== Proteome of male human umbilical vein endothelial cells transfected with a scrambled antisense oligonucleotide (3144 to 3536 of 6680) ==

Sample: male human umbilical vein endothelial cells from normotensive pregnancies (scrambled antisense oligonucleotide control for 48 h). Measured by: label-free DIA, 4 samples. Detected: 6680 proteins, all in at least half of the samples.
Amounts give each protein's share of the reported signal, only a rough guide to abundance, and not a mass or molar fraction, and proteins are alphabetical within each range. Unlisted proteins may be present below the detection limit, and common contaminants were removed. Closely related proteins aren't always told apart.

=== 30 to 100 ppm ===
gene_name,protein_name
AATF,Protein AATF
ABI1,Abl interactor 1
ABT1,Activator of basal transcription 1
ACBD5,Acyl-CoA-binding domain-containing protein 5
ACVRL1,Activin receptor type-1-like
ADGRL4,Adhesion G protein-coupled receptor L4
AIDA,"Axin interactor, dorsalization-associated protein"
AP3S1,AP-3 complex subunit sigma-1
APIP,Methylthioribulose-1-phosphate dehydratase
APOBEC3C,DNA dC->dU-editing enzyme APOBEC-3C
ARMC1,Armadillo repeat-containing protein 1
ARMC6,Armadillo repeat-containing protein 6
ARRB2,Beta-arrestin-2
ASL,Argininosuccinate lyase
AVEN,Cell death regulator Aven
B4GALT1,"Beta-1,4-galactosyltransferase 1"
BCKDK,Branched-chain alpha-ketoacid dehydrogenase kinase
BDH2,Dehydrogenase/reductase SDR family member 6
C1QTNF3,Complement C1q tumor necrosis factor-related protein 3
CA13,Carbonic anhydrase 13
CARS2,"Probable cysteine--tRNA ligase, mitochondrial"
CASP10,Caspase-10
CBS,Cystathionine beta-synthase
CCNY,Cyclin-Y
CDC123,Translation initiation factor eIF2 assembly protein
CERS2,Ceramide synthase 2
CFAP20,Cilia- and flagella-associated protein 20
CHMP1B,Charged multivesicular body protein 1b
COG8,Conserved oligomeric Golgi complex subunit 8
COMMD8,COMM domain-containing protein 8
CPSF2,Cleavage and polyadenylation specificity factor subunit 2
CRYL1,Lambda-crystallin homolog
CTTNBP2NL,CTTNBP2 N-terminal-like protein
DAD1,Dolichyl-diphosphooligosaccharide--protein glycosyltransferase subunit DAD1
DECR2,"Peroxisomal 2,4-dienoyl-CoA reductase [(3E)-enoyl-CoA-producing]"
DENND3,DENN domain-containing protein 3
DHFR,Dihydrofolate reductase
DST,Dystonin
DUS1L,tRNA-dihydrouridine(16/17) synthase [NAD(P)(+)]-like
EDEM3,ER degradation-enhancing alpha-mannosidase-like protein 3
EML1,Echinoderm microtubule-associated protein-like 1
EOGT,EGF domain-specific O-linked N-acetylglucosamine transferase
ETV6,Transcription factor ETV6
EXOSC9,Exosome complex component RRP45
FAM114A2,Protein FAM114A2
FAM136A,Protein FAM136A
FBN1,Fibrillin-1
FCHSD2,F-BAR and double SH3 domains protein 2
FHOD1,FH1/FH2 domain-containing protein 1
FMC1,Protein FMC1 homolog
FMNL2,Formin-like protein 2
FOXO1,Forkhead box protein O1
GABARAP,Gamma-aminobutyric acid receptor-associated protein
GALK2,N-acetylgalactosamine kinase
GGA2,ADP-ribosylation factor-binding protein GGA2
GLRX5,"Glutaredoxin-related protein 5, mitochondrial"
GPN1,GPN-loop GTPase 1
H2AC4/H2AC25,Histone H2A type 1-B/E
HNRNPLL,Heterogeneous nuclear ribonucleoprotein L-like
INTS11,Integrator complex subunit 11
KLHL4,Kelch-like protein 4
LARP4,La-related protein 4
LAS1L,Ribosomal biogenesis protein LAS1L
LCMT1,Leucine carboxyl methyltransferase 1
LRCH3,DISP complex protein LRCH3
LRRC8C,Volume-regulated anion channel subunit LRRC8C
LSM7,U6 snRNA-associated Sm-like protein LSm7
LTN1,E3 ubiquitin-protein ligase listerin
LY75,Lymphocyte antigen 75
MANBA,Beta-mannosidase
MDC1,Mediator of DNA damage checkpoint protein 1
MGP,Matrix Gla protein
MIA3,Transport and Golgi organization protein 1 homolog
MICAL2,[F-actin]-monooxygenase MICAL2
MICAL3,[F-actin]-monooxygenase MICAL3
MLST8,Target of rapamycin complex subunit LST8
MPP1,55 kDa erythrocyte membrane protein
MRPL14,Large ribosomal subunit protein uL14m
MRPL24,Large ribosomal subunit protein uL24m
MRPL28,Large ribosomal subunit protein bL28m
MRPL55,Large ribosomal subunit protein mL55
MRPS11,Small ribosomal subunit protein uS11m
MRPS2,Small ribosomal subunit protein uS2m
MRPS34,Small ribosomal subunit protein mS34
MSH2,DNA mismatch repair protein Msh2
MTM1,Myotubularin
NAF1,H/ACA ribonucleoprotein complex non-core subunit NAF1
NDUFB4,NADH dehydrogenase [ubiquinone] 1 beta subcomplex subunit 4
NEDD1,Protein NEDD1
NELFB,Negative elongation factor B
NGLY1,Peptide-N(4)-(N-acetyl-beta-glucosaminyl)asparagine amidase
NISCH,Nischarin
NOB1,RNA-binding protein NOB1
NOL4L,Nucleolar protein 4-like
NOL7,U3 small nucleolar RNA-associated protein NOL7
NOTCH1,Neurogenic locus notch homolog protein 1
NUDT1,Oxidized purine nucleoside triphosphate hydrolase
NUP35,Nucleoporin NUP35
OSBPL8,Oxysterol-binding protein-related protein 8
OSGEP,tRNA N6-adenosine threonylcarbamoyltransferase
OTUD6B,Deubiquitinase OTUD6B
P4HA2,Prolyl 4-hydroxylase subunit alpha-2
PAPOLA,Poly(A) polymerase alpha
PGM1,Phosphoglucomutase-1
PHF23,PHD finger protein 23
PHF5A,PHD finger-like domain-containing protein 5A
PHF6,PHD finger protein 6
PHKB,Phosphorylase b kinase regulatory subunit beta
PHLDB1,Pleckstrin homology-like domain family B member 1
PINX1,PIN2/TERF1-interacting telomerase inhibitor 1
PNPLA6,Patatin-like phospholipase domain-containing protein 6
POLDIP3,Polymerase delta-interacting protein 3
POLR2G,DNA-directed RNA polymerase II subunit RPB7
PPM1A,Protein phosphatase 1A
PPP4R3A,Serine/threonine-protein phosphatase 4 regulatory subunit 3A
PRKAG1,5'-AMP-activated protein kinase subunit gamma-1
PRKD2,Serine/threonine-protein kinase D2
PSME4,Proteasome activator complex subunit 4
PSMF1,Proteasome inhibitor PI31 subunit
PSMG2,Proteasome assembly chaperone 2
PSMG3,Proteasome assembly chaperone 3
PTK7,Inactive tyrosine-protein kinase 7
QPCTL,Glutaminyl-peptide cyclotransferase-like protein
RAB12,Ras-related protein Rab-12
RAB24,Ras-related protein Rab-24
RABGGTA,Geranylgeranyl transferase type-2 subunit alpha
RAD51,DNA repair protein RAD51 homolog 1
RB1,Retinoblastoma-associated protein
RBM10,RNA-binding protein 10
RBM6,RNA-binding protein 6
RIF1,Telomere-associated protein RIF1
RRP7A,Ribosomal RNA-processing protein 7 homolog A
RSRC2,Arginine/serine-rich coiled-coil protein 2
SCAMP2,Secretory carrier-associated membrane protein 2
SGTB,Small glutamine-rich tetratricopeptide repeat-containing protein beta
SIN3A,Paired amphipathic helix protein Sin3a
SIPA1,Signal-induced proliferation-associated protein 1
SLC12A2,Solute carrier family 12 member 2
SLC30A7,Zinc transporter 7
SLC43A3,Equilibrative nucleobase transporter 1
SMC6,Structural maintenance of chromosomes protein 6
SMCHD1,Structural maintenance of chromosomes flexible hinge domain-containing protein 1
SNCG,Gamma-synuclein
SPAG9,C-Jun-amino-terminal kinase-interacting protein 4
SPATS2,Spermatogenesis-associated serine-rich protein 2
STRIP2,Striatin-interacting protein 2
STRN,Striatin
STUB1,E3 ubiquitin-protein ligase CHIP
STXBP1,Syntaxin-binding protein 1
SUOX,"Sulfite oxidase, mitochondrial"
SUPV3L1,"ATP-dependent RNA helicase SUPV3L1, mitochondrial"
SYNGR2,Synaptogyrin-2
TEK,Angiopoietin-1 receptor
TGFB1,Transforming growth factor beta-1 proprotein
TGFBI,Transforming growth factor-beta-induced protein ig-h3
THADA,tRNA (32-2'-O)-methyltransferase regulator THADA
TIA1,Cytotoxic granule associated RNA binding protein TIA1
TIMP1,Metalloproteinase inhibitor 1
TNFRSF10B,Tumor necrosis factor receptor superfamily member 10B
TNFSF4,Tumor necrosis factor ligand superfamily member 4
TOMM20,Mitochondrial import receptor subunit TOM20 homolog
TRAPPC12,Trafficking protein particle complex subunit 12
TRIM5,Tripartite motif-containing protein 5
TRIOBP,TRIO and F-actin-binding protein
TRIR,Telomerase RNA component interacting RNase
TRMT2A,tRNA (uracil-5-)-methyltransferase homolog A
TSC22D2,TSC22 domain family protein 2
TTYH3,Protein tweety homolog 3
UBR2,E3 ubiquitin-protein ligase UBR2
UQCR10,Cytochrome b-c1 complex subunit 9
URB2,Unhealthy ribosome biogenesis protein 2 homolog
USE1,Vesicle transport protein USE1
USP4,Ubiquitin carboxyl-terminal hydrolase 4
UTP20,Small subunit processome component 20 homolog
UTP6,U3 small nucleolar RNA-associated protein 6 homolog
VAPB,Vesicle-associated membrane protein-associated protein B/C
WASHC2A,WASH complex subunit 2A
WIPI2,WD repeat domain phosphoinositide-interacting protein 2
WIZ,Protein Wiz
YIF1B,Protein YIF1B
YTHDF3,YTH domain-containing family protein 3
ZC3H7B,Zinc finger CCCH domain-containing protein 7B
ZNFX1,NFX1-type zinc finger-containing protein 1
ZSWIM8,Zinc finger SWIM domain-containing protein 8

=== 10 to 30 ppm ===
gene,protein
AAK1,AP2-associated protein kinase 1
ABRAXAS2,BRISC complex subunit Abraxas 2
AFG2B,ATPase family gene 2 protein homolog B
AGAP3,"Arf-GAP with GTPase, ANK repeat and PH domain-containing protein 3"
AGL,Glycogen debranching enzyme
AHCTF1,Protein ELYS
ALDH1A3,Retinaldehyde dehydrogenase 3
ALDH3A2,Aldehyde dehydrogenase family 3 member A2
AMPD2,AMP deaminase 2
APPL1,DCC-interacting protein 13-alpha
ATAT1,Alpha-tubulin N-acetyltransferase 1
ATP6V1D,V-type proton ATPase subunit D
AUP1,Lipid droplet-regulating VLDL assembly factor AUP1
BCKDHA,"2-oxoisovalerate dehydrogenase subunit alpha, mitochondrial"
CALCRL,Calcitonin gene-related peptide type 1 receptor
CASP6,Caspase-6
CCDC25,Coiled-coil domain-containing protein 25
CCDC6,Coiled-coil domain-containing protein 6
CD276,CD276 antigen
CD320,CD320 antigen
CD63,CD63 antigen
CDCP1,CUB domain-containing protein 1
CENPF,Centromere protein F
CERT1,Ceramide transfer protein
CFAP36,Cilia- and flagella-associated protein 36
CGGBP1,CGG triplet repeat-binding protein 1
CHKB,Choline/ethanolamine kinase
CLDN11,Claudin-11
CNOT11,CCR4-NOT transcription complex subunit 11
COA4,"Cytochrome c oxidase assembly factor 4 homolog, mitochondrial"
COX19,Cytochrome c oxidase assembly protein COX19
CUTC,Copper homeostasis protein cutC homolog
CWC27,Spliceosome-associated protein CWC27 homolog
DCBLD1,"Discoidin, CUB and LCCL domain-containing protein 1"
DCK,Deoxycytidine kinase
DCTN5,Dynactin subunit 5
DCTN6,Dynactin subunit 6
DDX19B,ATP-dependent RNA helicase DDX19B
DDX52,Probable ATP-dependent RNA helicase DDX52
DDX60L,Probable ATP-dependent RNA helicase DDX60-like
DFFB,DNA fragmentation factor subunit beta
DHPS,Deoxyhypusine synthase
DHX32,Putative pre-mRNA-splicing factor ATP-dependent RNA helicase DHX32
DHX58,ATP-dependent RNA helicase DHX58
DIP2B,Disco-interacting protein 2 homolog B
DNAJA3,"DnaJ homolog subfamily A member 3, mitochondrial"
DNAJB1,DnaJ homolog subfamily B member 1
DPCD,Protein DPCD
ELMO1,Engulfment and cell motility protein 1
ELMOD2,ELMO domain-containing protein 2
EMC4,ER membrane protein complex subunit 4
EPN1,Epsin-1
ERBIN,Erbin
EXOSC5,Exosome complex component RRP46
EXTL2,Exostosin-like 2
FADS3,Fatty acid desaturase 3
FCF1,rRNA-processing protein FCF1 homolog
FEZ2,Fasciculation and elongation protein zeta-2
FHL3,Four and a half LIM domains protein 3
FKBP8,Peptidyl-prolyl cis-trans isomerase FKBP8
FUT8,"Alpha-(1,6)-fucosyltransferase"
FYCO1,FYVE and coiled-coil domain-containing protein 1
GADD45GIP1,Large ribosomal subunit protein mL64
GALNT7,N-acetylgalactosaminyltransferase 7
GINS2,DNA replication complex GINS protein PSF2
GLT8D1,Glycosyltransferase 8 domain-containing protein 1
GLYR1,Cytokine-like nuclear factor N-PAC
GNAS,Guanine nucleotide-binding protein G(s) subunit alpha isoforms XLas
GOLT1B,Vesicle transport protein GOT1B
GPALPP1,GPALPP motifs-containing protein 1
HECTD3,E3 ubiquitin-protein ligase HECTD3
HS2ST1,Heparan sulfate 2-O-sulfotransferase 1
HYCC1,Hyccin
IFT27,Intraflagellar transport protein 27 homolog
IKBKB,Inhibitor of nuclear factor kappa-B kinase subunit beta
ILKAP,Integrin-linked kinase-associated serine/threonine phosphatase 2C
INPP5F,Phosphatidylinositide phosphatase SAC2
INPP5K,Inositol polyphosphate 5-phosphatase K
ITPRIP,"Inositol 1,4,5-trisphosphate receptor-interacting protein"
KDELR1,ER lumen protein-retaining receptor 1
KDR,Vascular endothelial growth factor receptor 2
KDSR,3-ketodihydrosphingosine reductase
KIF1C,Kinesin-like protein KIF1C
L2HGDH,"L-2-hydroxyglutarate dehydrogenase, mitochondrial"
L3MBTL2,Lethal(3)malignant brain tumor-like protein 2
LACTB2,Endoribonuclease LACTB2
LEMD3,Inner nuclear membrane protein Man1
LLPH,Protein LLP homolog
LSG1,Large subunit GTPase 1 homolog
LUC7L,Putative RNA-binding protein Luc7-like 1
MAN2C1,Alpha-mannosidase 2C1
MAP4K5,Mitogen-activated protein kinase kinase kinase kinase 5
MAPKAPK2,MAP kinase-activated protein kinase 2
MCMBP,Mini-chromosome maintenance complex-binding protein
MED24,Mediator of RNA polymerase II transcription subunit 24
METTL3,N(6)-adenosine-methyltransferase catalytic subunit METTL3
MGAT2,"Alpha-1,6-mannosyl-glycoprotein 2-beta-N-acetylglucosaminyltransferase"
MMP2,72 kDa type IV collagenase
MMTAG2,Multiple myeloma tumor-associated protein 2
MMUT,"Methylmalonyl-CoA mutase, mitochondrial"
MPRIP,Myosin phosphatase Rho-interacting protein
MRPL16,Large ribosomal subunit protein uL16m
MRPL18,Large ribosomal subunit protein uL18m
MRPL2,Large ribosomal subunit protein uL2m
MRPS14,Small ribosomal subunit protein uS14m
MRPS18B,Small ribosomal subunit protein mS40
MRPS33,Small ribosomal subunit protein mS33
MSANTD2,Myb/SANT-like DNA-binding domain-containing protein 2
MTRES1,Mitochondrial transcription rescue factor 1
MYL6B,Myosin light chain 6B
NAA30,N-alpha-acetyltransferase 30
NDUFAF2,NADH dehydrogenase [ubiquinone] 1 alpha subcomplex assembly factor 2
NDUFS7,"NADH dehydrogenase [ubiquinone] iron-sulfur protein 7, mitochondrial"
NEK7,Serine/threonine-protein kinase Nek7
NEXN,Nexilin
NFYC,Nuclear transcription factor Y subunit gamma
NOP16,Nucleolar protein 16
NOTCH2,Neurogenic locus notch homolog protein 2
NR2F2,COUP transcription factor 2
NT5DC1,5'-nucleotidase domain-containing protein 1
NUP88,Nuclear pore complex protein Nup88
OSBPL3,Oxysterol-binding protein-related protein 3
OTULIN,Ubiquitin thioesterase otulin
PAK4,Serine/threonine-protein kinase PAK 4
PAM,Peptidyl-glycine alpha-amidating monooxygenase
PARN,Poly(A)-specific ribonuclease PARN
PDCD4,Programmed cell death protein 4
PDS5A,Sister chromatid cohesion protein PDS5 homolog A
PLAUR,Urokinase plasminogen activator surface receptor
PLCG2,"1-phosphatidylinositol 4,5-bisphosphate phosphodiesterase gamma-2"
PNPO,Pyridoxine-5'-phosphate oxidase
POGZ,Pogo transposable element with ZNF domain
POLR1D,DNA-directed RNA polymerases I and III subunit RPAC2
PRKAB1,5'-AMP-activated protein kinase subunit beta-1
PRKCI,Protein kinase C iota type
RAB43,Ras-related protein Rab-43
RABAC1,Prenylated Rab acceptor protein 1
RABGEF1,Rab5 GDP/GTP exchange factor
RABGGTB,Geranylgeranyl transferase type-2 subunit beta
RAD21,Double-strand-break repair protein rad21 homolog
RAPH1,Ras-associated and pleckstrin homology domains-containing protein 1
RETREG3,Reticulophagy regulator 3
RGS12,Regulator of G-protein signaling 12
RILPL1,RILP-like protein 1
RIOX1,Ribosomal oxygenase 1
RNF181,E3 ubiquitin-protein ligase RNF181
RNF2,E3 ubiquitin-protein ligase RING2
RNMT,mRNA cap guanine-N(7) methyltransferase
ROCK1,Rho-associated protein kinase 1
RPP25L,Ribonuclease P protein subunit p25-like protein
RPS6KA4,Ribosomal protein S6 kinase alpha-4
SAMD4A,Protein Smaug homolog 1
SDF2,Stromal cell-derived factor 2
SHFL,Shiftless antiviral inhibitor of ribosomal frameshifting protein
SLC12A7,Solute carrier family 12 member 7
SLC15A4,Solute carrier family 15 member 4
SLC16A1,Monocarboxylate transporter 1
SLC16A3,Monocarboxylate transporter 4
SLC25A4,ADP/ATP translocase 1
SLC7A11,Cystine/glutamate transporter
SLFN11,Schlafen family member 11
SLTM,SAFB-like transcription modulator
SLX9,Ribosome biogenesis protein SLX9 homolog
SMAD4,Mothers against decapentaplegic homolog 4
SMARCE1,SWI/SNF-related matrix-associated actin-dependent regulator of chromatin subfamily E member 1
SMTN,Smoothelin
SOAT1,Sterol O-acyltransferase 1
SPHK1,Sphingosine kinase 1
STIM1,Stromal interaction molecule 1
STX3,Syntaxin-3
STX4,Syntaxin-4
STX5,Syntaxin-5
TACC1,Transforming acidic coiled-coil-containing protein 1
TBC1D9B,TBC1 domain family member 9B
TBCC,Tubulin-specific chaperone C
TBK1,Serine/threonine-protein kinase TBK1
TFB2M,"Dimethyladenosine transferase 2, mitochondrial"
THUMPD3,tRNA (guanine(6)-N(2))-methyltransferase THUMP3
TIMM8B,Mitochondrial import inner membrane translocase subunit Tim8 B
TINAGL1,Tubulointerstitial nephritis antigen-like
TK1,"Thymidine kinase, cytosolic"
TMEM70,"Transmembrane protein 70, mitochondrial"
TMEM87A,Transmembrane protein 87A
TOR1AIP2,Torsin-1A-interacting protein 2
TRADD,Tumor necrosis factor receptor type 1-associated DEATH domain protein
TRAPPC2/TRAPPC2B,Trafficking protein particle complex subunit 2
TRIM65,E3 ubiquitin-protein ligase TRIM65
TRIO,Triple functional domain protein
TRIP6,Thyroid receptor-interacting protein 6
TRMT1L,tRNA (guanine(27)-N(2))-dimethyltransferase
TSPYL1,Testis-specific Y-encoded-like protein 1
TXLNA,Alpha-taxilin
TXNIP,Thioredoxin-interacting protein
UBL5,Ubiquitin-like protein 5
UGGT2,UDP-glucose:glycoprotein glucosyltransferase 2
VPS26C,Vacuolar protein sorting-associated protein 26C
VPS52,Vacuolar protein sorting-associated protein 52 homolog
VRK2,Serine/threonine-protein kinase VRK2
WDR5,WD repeat-containing protein 5
XRCC1,DNA repair protein XRCC1
XXYLT1,Xyloside xylosyltransferase 1
YIF1A,Protein YIF1A
YIPF3,Protein YIPF3
YJU2,Splicing factor YJU2
YLPM1,YLP motif-containing protein 1
ZC3H11A,Zinc finger CCCH domain-containing protein 11A
ZCCHC8,Zinc finger CCHC domain-containing protein 8
ZFP36L1,mRNA decay activator protein ZFP36L1
ZNG1B/ZNG1A,Zinc-regulated GTPase metalloprotein activator 1B